**Plasma membrane proteome of green leaves from light-grown rice seedlings [1-254 of 2037]**

Plasma membrane fractions were purified from leaves of rice (cultivar Nipponbare) seedlings grown for one week under continuous light, and their proteins were separated by gel electrophoresis and identified by label-free mass spectrometry. The plasma membrane holds the proton pumps, water channels, transporters and receptor kinases through which a cell senses and exchanges with its surroundings.

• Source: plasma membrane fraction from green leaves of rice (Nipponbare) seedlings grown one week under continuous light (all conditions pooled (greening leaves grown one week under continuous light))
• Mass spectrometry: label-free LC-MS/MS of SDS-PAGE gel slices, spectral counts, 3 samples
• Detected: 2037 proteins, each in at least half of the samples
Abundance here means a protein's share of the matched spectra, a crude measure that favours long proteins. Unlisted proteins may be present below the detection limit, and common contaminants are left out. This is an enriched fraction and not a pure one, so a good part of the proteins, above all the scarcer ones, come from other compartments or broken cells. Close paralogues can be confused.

gene_or_accession	protein_name	amount (%)	found_in
OSIGBa0158D24.1	Plasma membrane ATPase	2.4	3/3
PIP2-1	Probable aquaporin PIP2-1	2.1	3/3
A0A0E0H479	Aquaporin	1.7	3/3
JAC1	Dirigent protein	0.91	3/3
Os05g0429400	Os05g0429400 protein	0.91	3/3
OsI_14491	Uncharacterized protein	0.84	3/3
OsJ_34919	Clathrin heavy chain	0.84	3/3
PIP1.1	Aquaporin	0.83	3/3
A0A0E0J095	Tubulin alpha chain	0.73	3/3
LOC_Os11g47760	DnaK-type molecular chaperone hsp70-rice	0.71	3/3
PIP2-2	Probable aquaporin PIP2-2	0.64	3/3
A0A0E0FK81	Tubulin beta chain	0.63	3/3
Os11g0707000	Os11g0707000 protein	0.6	3/3
A0A0E0GHL3	Elongation factor 1-alpha	0.58	3/3
a3	Plasma membrane ATPase	0.56	3/3
B7E5F1	Carbonic anhydrase	0.54	3/3
OsJ_25616	Uncharacterized protein	0.5	3/3
A0A0E0HJY2	Protein kinase domain-containing protein	0.49	3/3
SUS1	Sucrose synthase 1	0.46	3/3
PIP2-7	Probable aquaporin PIP2-7	0.45	3/3
OsI_21355	FKS1_dom1 domain-containing protein	0.42	3/3
OsI_37967	Uncharacterized protein	0.42	3/3
A0A0E0G7F6	Tr-type G domain-containing protein	0.41	3/3
OsI_22208	C2 domain-containing protein	0.41	3/3
Os06g0114000	Os06g0114000 protein	0.4	3/3
Os07g0694000	Phosphoinositide phospholipase C	0.37	3/3
A0A0E0JCM8	5-methyltetrahydropteroyltriglutamate--homocysteine S-methyltransferase	0.36	3/3
OsI_02797	Protein kinase domain-containing protein	0.34	3/3
LOC_Os03g16860	70 kDa heat shock protein	0.34	3/3
Os09g0482400	Heat shock protein	0.34	3/3
OsI_11398	Uncharacterized protein	0.33	3/3
A0A0E0HSC7	ABC transporter domain-containing protein	0.33	3/3
OsI_22823	TIP22	0.29	3/3
OsI_14091	Uncharacterized protein	0.28	3/3
P0007F06.13	1,3-beta-glucan synthase component-like	0.28	3/3
P0648C09.9	Cytosolic factor-like protein	0.28	3/3
Q7FV25	Vacuolar proton pump subunit B	0.27	3/3
Os07g0500300	Chitinase III-like protein	0.27	3/3
Os02g0588500	Os02g0588500 protein	0.27	3/3
A0A3Q8M3I0	14-3-3 like protein	0.26	3/3
Os06g0662000	Os06g0662000 protein	0.26	3/3
a2	Plasma membrane ATPase	0.26	3/3
A0A0E0IGR1	FAS1 domain-containing protein	0.26	3/3
A0A0E0IK55	FKS1_dom1 domain-containing protein	0.25	3/3
LOC_Os12g37650	Expressed protein	0.25	3/3
BGLU8	Beta-glucosidase 8	0.25	3/3
A0A0E0HLW2	Cellulose synthase	0.25	3/3
A0A0E0HK07	Major facilitator superfamily (MFS) profile domain-containing protein	0.25	3/3
Os11g0676050	Os11g0676050 protein	0.24	3/3
OSJNBa0002D18.11	von Willebrand factor type A domain containing protein	0.24	3/3
OsJ_12315	1-phosphatidylinositol 4-kinase	0.24	3/3
A0A0E0HU26	H(+)-exporting diphosphatase	0.24	3/3
OsI_05840	26S proteasome non-ATPase regulatory subunit 2 homolog	0.24	3/3
PAL	Phenylalanine ammonia-lyase	0.23	3/3
A0A0E0HA89	Cellulose synthase	0.23	3/3
ACC1	Acetyl-CoA carboxylase 1	0.23	3/3
Os06g0701100	Eukaryotic initiation factor 4A-1	0.23	3/3
Os04g0459500	Glyceraldehyde-3-phosphate dehydrogenase	0.23	3/3
A0A0E0IYI4	Actin	0.23	3/3
A0A0E0J1P0	Adenosylhomocysteinase	0.22	3/3
P0705A05.112-2	Os08g0564300 protein	0.22	3/3
GAPC2	Glyceraldehyde-3-phosphate dehydrogenase 2, cytosolic	0.22	3/3
RBOHB	Respiratory burst oxidase homolog protein B	0.22	3/3
atpB	ATP synthase subunit beta, chloroplastic	0.22	3/3
OsJ_23097	Uncharacterized protein	0.22	3/3
RPA	Phosphatase 2A regulatory A subunit	0.22	3/3
LOC_Os12g08170	Dihydrolipoamide acetyltransferase component of pyruvate dehydrogenase complex	0.22	3/3
A0A0E0I7H4	Uncharacterized protein	0.22	3/3
OsI_04181	ADP-ribosylation factor	0.21	3/3
Os08g0430500	G-box binding factor	0.21	3/3
OSJNBb0014I10.6	Putative adapter protein SPIKE1	0.21	3/3
Os05g0135800	Os05g0135800 protein	0.21	3/3
Os08g0431300	Dihydrolipoamide acetyltransferase component of pyruvate dehydrogenase complex	0.21	3/3
ACA5	Calcium-transporting ATPase 5, plasma membrane-type	0.2	3/3
CPK19	Calcium-dependent protein kinase 19	0.2	3/3
LOC_Os03g15740	Calcium-binding EF hand family protein, putative, expressed	0.2	3/3
OsI_07899	Elongation factor Tu	0.2	3/3
Os06g0289900	Glycosyltransferase	0.2	3/3
A0A0E0HMR9	Phytocyanin domain-containing protein	0.2	3/3
OsJ_06127	Clu domain-containing protein	0.2	3/3
atpA	ATP synthase subunit alpha, chloroplastic	0.2	3/3
K0155C03.33	Fasciclin-like arabinogalactan-protein-like	0.2	3/3
A0A0E0IML6	RHOMBOID-like protein	0.19	3/3
BIP1	Heat shock 70 kDa protein BIP1	0.19	3/3
P0644B06.3-1	Calmodulin-binding protein-like	0.19	3/3
A0A0E0FL85	Dihydrolipoyl dehydrogenase	0.19	3/3
Os04g0533300	OSJNBb0039L24.13 protein	0.19	3/3
A0A0E0GKS3	Uncharacterized protein	0.19	3/3
LOC_Os12g10740	Leucine Rich Repeat family protein, expressed	0.18	3/3
OsI_13324	Uncharacterized protein	0.18	2/3
Hin1	Harpin induced gene 1 homolog	0.18	3/3
A0A0E0FSI0	MDR-like ABC transporter	0.18	3/3
OsJ_09005	FKS1_dom1 domain-containing protein	0.18	2/3
A0A0E0HIG2	FAS1 domain-containing protein	0.18	3/3
NSF	Vesicle-fusing ATPase	0.17	3/3
A0A0E0H7X8	Protein kinase domain-containing protein	0.17	3/3
LOC_Os12g17900	RING-type E3 ubiquitin transferase	0.17	3/3
A0A0E0IJD3	WD_REPEATS_REGION domain-containing protein	0.17	3/3
A0A0E0H1D3	PCI domain-containing protein	0.17	3/3
Os02g0787800	diacylglycerol kinase	0.17	3/3
Q8RYA7	Drought-induced S-like ribonuclease	0.17	3/3
A0A0E0GII5	Protein kinase domain-containing protein	0.17	3/3
A6MZJ4	40S ribosomal protein S27a	0.17	3/3
A0A0E0HVK3	Tubulin beta chain	0.16	3/3
A0A1L2JKJ5	Fructose-bisphosphate aldolase	0.16	3/3
OsJ_16095	26S proteasome non-ATPase regulatory subunit 1 homolog	0.16	3/3
P0684C01.5-1	Eukaryotic translation initiation factor 3 subunit A	0.16	3/3
A0A0E0G8U5	14_3_3 domain-containing protein	0.16	3/3
A0A0E0HDS0	Annexin	0.16	3/3
OsI_35332	Dirigent protein	0.15	3/3
LOC_Os03g02040	Os03g0111200 protein	0.15	3/3
OsJ_02872	AMP-binding domain-containing protein	0.15	3/3
A0A0E0GX81	Pyruvate dehydrogenase E1 component subunit alpha	0.15	3/3
Os05g0489600	ADP-ribosylation factor 2	0.15	3/3
LOC_Os10g35030	IAP100, putative, expressed	0.15	3/3
A1YQJ3	Enolase	0.15	3/3
OsJ_17229	MPN domain-containing protein	0.15	2/3
Os05g0553700	Os05g0553700 protein	0.15	3/3
A0A0E0GV00	40S ribosomal protein S15	0.15	3/3
Os07g0150100	Os07g0150100 protein	0.15	3/3
OsJ_09260	FAS1 domain-containing protein	0.15	3/3
A0A0E0GV63	AAI domain-containing protein	0.15	3/3
A0A0E0H027	UVR domain-containing protein	0.14	3/3
Os02g0169300	Phosphoglycerate kinase	0.14	3/3
OSJNBa0069C14.2	Putative callose synthase 1 catalytic subunit	0.14	3/3
LOC_Os03g38000	40S ribosomal protein S3, putative, expressed	0.14	3/3
GAPC	Glyceraldehyde-3-phosphate dehydrogenase, cytosolic	0.14	3/3
A0A0E0I6J4	PfkB domain-containing protein	0.14	3/3
A0A0E0HZM6	Cellulose synthase	0.14	3/3
UGP	UTP--glucose-1-phosphate uridylyltransferase	0.14	3/3
GLU	Ferredoxin-dependent glutamate synthase, chloroplastic	0.14	3/3
OsI_001009	Salt stress root protein RS1	0.14	3/3
A0A0E0G5S1	AAA domain-containing protein	0.14	3/3
OJ1191_A10.104	Os08g0524400 protein	0.14	3/3
ABCG53	ABC transporter G family member 53	0.13	3/3
OsRPT4	26S proteasome regulatory particle triple-A ATPase subunit4	0.13	3/3
OsJ_02855	WD_REPEATS_REGION domain-containing protein	0.13	3/3
OsJ_17184	Dihydrolipoyl dehydrogenase	0.13	3/3
A0A218KL39	Actin-1	0.13	3/3
LOC_Os12g01200	Leucine-rich repeat family protein, putative, expressed	0.13	3/3
A0A0E0I616	AAA domain-containing protein	0.13	3/3
OsJ_16515	DUF4005 domain-containing protein	0.13	3/3
OsI_20926	Dynamin-related protein 5A	0.13	3/3
A0A0E0FZY6	RNA helicase	0.13	3/3
OJ1136_F03.24	Os06g0714200 protein	0.13	3/3
OJ1540_H01.1	Heat shock protein 90	0.13	3/3
OsI_31831	60S ribosomal protein l9	0.13	3/3
Q8S4Y9	Glyceraldehyde-3-phosphate dehydrogenase	0.13	3/3
RIC2	Ras-related protein RIC2	0.13	3/3
OsI_36106	Ribosomal_S7 domain-containing protein	0.13	3/3
OsI_29787	glycerophosphodiester phosphodiesterase	0.13	3/3
OSJNBb0024N19.9	Nitrate transporter, putative	0.13	2/3
SYP132	Syntaxin-132	0.13	3/3
A0A0E0G653	C2 domain-containing protein	0.13	3/3
OsI_24651	Phytocyanin domain-containing protein	0.12	3/3
Os06g0178900	Os06g0178900 protein	0.12	3/3
A0A4D6C9S8	CDC48E	0.12	3/3
Os11g0455800	Serine hydroxymethyltransferase	0.12	3/3
OsI_22003	Sucrose synthase	0.12	3/3
H0525E10.11	Exocyst complex component SEC5	0.12	3/3
Os02g0220500	Os02g0220500 protein	0.12	3/3
B0806H07.1	B0806H07.1 protein	0.12	3/3
A0A0E0I240	V-type proton ATPase subunit H	0.12	3/3
Os10g0436800	Os10g0436800 protein	0.12	3/3
OSJNBa0026E05.6	Putative splicing factor 3b, subunit 3, 130kDa	0.12	3/3
LOC_Os11g08090	Armadillo/beta-catenin-like repeat family protein, expressed	0.12	3/3
A0A0E0HEJ9	Guanosine nucleotide diphosphate dissociation inhibitor	0.12	3/3
COMT	Flavone 3'-O-methyltransferase 1	0.12	3/3
LOC_Os12g33610	Phenylalanine ammonia-lyase	0.12	3/3
A0A0E0HXU0	Uncharacterized protein	0.12	3/3
OsI_26583	Tubulin alpha chain	0.12	3/3
Os01g0710700	Phospholipase A1-II 5	0.12	3/3
OsI_39129	Pyruvate dehydrogenase E1 component subunit beta	0.12	3/3
Os08g0224700	26S proteasome non-ATPase regulatory subunit 1 homolog	0.12	3/3
ACLB-1	ATP-citrate synthase beta chain protein 1	0.12	3/3
Os02g0109800	Kinesin light chain-like protein	0.12	3/3
A0A0E0HX83	40S ribosomal protein S18	0.11	3/3
A0A0E0H903	AMP-binding domain-containing protein	0.11	3/3
KIN14L	Kinesin-like protein KIN-14L	0.11	3/3
A0A0E0IUD3	Uncharacterized protein	0.11	3/3
OsRpt6	26S proteasome ATPase subunit Rpt6	0.11	3/3
A0A0E0FH59	Uncharacterized protein	0.11	3/3
A0A0E0HVR0	AAA domain-containing protein	0.11	3/3
Os04g0402100	Calnexin	0.11	3/3
GHR1	GHR1 protein	0.11	3/3
Os08g0230200	Os08g0230200 protein	0.11	3/3
Os05g0291700	Os05g0291700 protein	0.11	3/3
A0A0E0GMI5	Beta-adaptin-like protein	0.11	3/3
Os02g0228300	Os02g0228300 protein	0.11	3/3
OsI_32238	Phospholipase D	0.11	3/3
OsJ_05362	TOG domain-containing protein	0.11	3/3
Os07g0168600	Os07g0168600 protein	0.11	3/3
Os04g0304200	Os04g0304200 protein	0.11	2/3
LOC_Os10g42110	Os10g0571300 protein	0.11	3/3
A0A0E0IT22	Phosphoinositide phospholipase C	0.11	3/3
A0A0E0H645	MRP-like ABC transporter	0.11	3/3
mdr11	MDR-like ABC transporter	0.11	2/3
A0A0E0GDS7	AAA domain-containing protein	0.11	3/3
LOC_Os03g63430	Os03g0851300 protein	0.11	3/3
Os07g0180900	Os07g0180900 protein	0.11	3/3
OsJ_09142	AP-2 complex subunit alpha	0.11	3/3
LOC_Os11g07280	Coatomer subunit beta	0.11	3/3
OsI_03137	V-type proton ATPase subunit E	0.11	3/3
HIRL1	Hypersensitive-induced response protein-like protein 1	0.11	3/3
OsI_16727	ABC transporter domain-containing protein	0.1	2/3
Os08g0511700	Os08g0511700 protein	0.1	3/3
Os10g0447900	Os10g0447900 protein	0.1	3/3
Os05g0496200	Phosphoglycerate kinase	0.1	3/3
OsI_35314	Protein TPLATE	0.1	3/3
OJ1528D07.7	Glyceraldehyde-3-phosphate dehydrogenase	0.1	3/3
Os08g0103500	MAP3K-like protein	0.1	3/3
APX1	L-ascorbate peroxidase 1, cytosolic	0.1	3/3
LOC_Os12g43600	Glycine-rich RNA-binding protein GRP1A, putative, expressed	0.1	3/3
LOC_Os03g55070.1	UDP-glucose 6-dehydrogenase	0.1	3/3
OsJ_31897	Malate dehydrogenase	0.1	3/3
A0A0E0IMU3	Endoglucanase	0.1	3/3
OsI_29372	Lipocln_cytosolic_FA-bd_dom domain-containing protein	0.1	3/3
A0A0E0FTZ3	Catalase	0.1	3/3
OsI_29626	14_3_3 domain-containing protein	0.1	3/3
OsI_13658	Uncharacterized protein	0.1	3/3
49D11.11	Os02g0708400 protein	0.1	3/3
PLD2	Phospholipase D alpha 2	0.099	3/3
OJ1136_D11.130	Os07g0637400 protein	0.098	3/3
Cyp2	Peptidyl-prolyl cis-trans isomerase	0.098	3/3
OsJ_11083	AAI domain-containing protein	0.097	3/3
Os01g0784800	Os01g0784800 protein	0.096	3/3
LOC_Os03g11570	Os03g0214600 protein	0.096	3/3
Os08g0139200	Os08g0139200 protein	0.096	3/3
A0A0E0G2Y4	Protein kinase domain-containing protein	0.095	3/3
OSJNBb0043H23.11	Os05g0222200 protein	0.095	2/3
Os06g0538900	Os06g0538900 protein	0.095	3/3
OsJ_09304	Protein kinase domain-containing protein	0.095	3/3
OsJ_16159	Protein kinase domain-containing protein	0.094	3/3
OSJNBa0032E21.14	Putative oligopeptide transporter protein	0.093	3/3
OSJNBb0033N16.5	Os03g0712700 protein	0.093	3/3
OsI_20631	Ras-related protein Rab7	0.093	3/3
OsJ_11170	Uncharacterized protein	0.093	3/3
A0A0E0J2Y2	14_3_3 domain-containing protein	0.091	3/3
Q7X6J0	Ribonuclease	0.091	3/3
TBP1	26S proteasome regulatory subunit 6A homolog	0.091	2/3
Os06g0133800	Os06g0133800 protein	0.09	3/3
Os02g0285300	Os02g0285300 protein	0.09	3/3
A0A0E0GSK3	S5A_REDUCTASE domain-containing protein	0.09	3/3
OsI_13426	Endoglucanase	0.09	3/3
A0A0E0H718	MPN domain-containing protein	0.089	3/3
Os02g0615800	Os02g0615800 protein	0.089	3/3
MAPKKK27	Mitogen activated protein kinase kinase kinase 27	0.088	3/3
P0474G09.113	Eukaryotic translation initiation factor 3 subunit C	0.088	3/3
LOC_Os11g38949	40S ribosomal protein S9, putative, expressed	0.087	3/3
OsI_15195	CASP-like protein 2A1	0.087	3/3
ASR5	Abscisic stress-ripening protein 5	0.086	3/3
SEC10	Exocyst complex component 5	0.086	3/3
OsJ_09261	FKS1_dom1 domain-containing protein	0.086	3/3
OsI_28997	phosphoenolpyruvate carboxylase	0.085	2/3

Classic plasma membrane proteins sit near the top: the P-type proton ATPase, several PIP aquaporins, clathrin heavy chain for endocytosis, and the wall-building callose and cellulose synthases. Carbonic anhydrase also ranks highly, which reflects chloroplast carryover into the fraction. The tonoplast aquaporin TIP2;2 and a vacuolar proton pump subunit point to some vacuolar membrane as well.